Proteins in the 30 kDa filter-retained fraction of Naja ashei venom

Pooled venom from two adult Ashe's spitting cobras was diluted and spun through a centrifugal filter with a 30 kDa cutoff. The material retained above the membrane was then digested with trypsin and analysed by shotgun LC-MS/MS. Despite the cutoff, this retained fraction still holds many small proteins, so it is a partial split of the venom rather than a clean size fraction. Identifications rely on sequences from related snake species.

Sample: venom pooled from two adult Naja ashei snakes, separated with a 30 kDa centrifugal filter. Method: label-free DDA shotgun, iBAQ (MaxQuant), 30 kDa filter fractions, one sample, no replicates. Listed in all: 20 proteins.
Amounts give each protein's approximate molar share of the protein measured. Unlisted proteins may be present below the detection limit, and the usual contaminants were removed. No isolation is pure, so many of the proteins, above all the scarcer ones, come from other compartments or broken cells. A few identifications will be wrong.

- P01468 – Cytotoxin 1	57%, annotated in: secreted and target cell membrane
- P86540 – Cytotoxin 8	21%, annotated in: secreted and target cell membrane
- P25517 – Cytotoxin 5	8.9%, annotated in: secreted and target cell membrane
- P00605 – Phospholipase A2 'basic'	4.8%, annotated in: secreted
- P01452 – Cytotoxin 4	3.7%, annotated in: secreted and target cell membrane
- P0DSN1 – Naniproin	2.8%, annotated in: secreted and target cell membrane
- P00603 – Basic phospholipase A2 CM-II	0.69%, annotated in: secreted
- P01140 – Venom nerve growth factor	0.55%, annotated in: secreted
- P01399 – Weak toxin CM-13b	0.27%, annotated in: secreted
- P01400 – Weak toxin S4C11	0.12%, annotated in: secreted
- Q9PVK7 – Zinc metalloproteinase-disintegrin-like cobrin	0.066%, annotated in: secreted
- Q10749 – Snake venom metalloproteinase-disintegrin-like mocarhagin	0.056%, annotated in: secreted
- P01431 – Short neurotoxin 1	0.034%, annotated in: secreted
- D5LMJ3 – Zinc metalloproteinase-disintegrin-like atrase-A	0.025%, annotated in: secreted
- A8QL58 – L-amino-acid oxidase	0.016%, annotated in: secreted
- P00986 – Kunitz-type serine protease inhibitor 2	0.0075%, annotated in: secreted
- Q91132 – Cobra venom factor	0.0055%, annotated in: secreted
- A0A2I4HXH5 – Snake venom 5'-nucleotidase	0.0038%, annotated in: membrane
- D3TTC1 – Zinc metalloproteinase-disintegrin-like kaouthiagin-like	0.0024%, annotated in: secreted
- A0A2D0TC04 – Venom phosphodiesterase	0.0019%, annotated in: secreted

Three-finger cytotoxins dominate even though they are well below the 30 kDa cutoff, followed by basic phospholipases A2. This shows that the filter retains much of the small-toxin content. Larger enzymes such as metalloproteinases, L-amino-acid oxidase and cobra venom factor appear at low levels.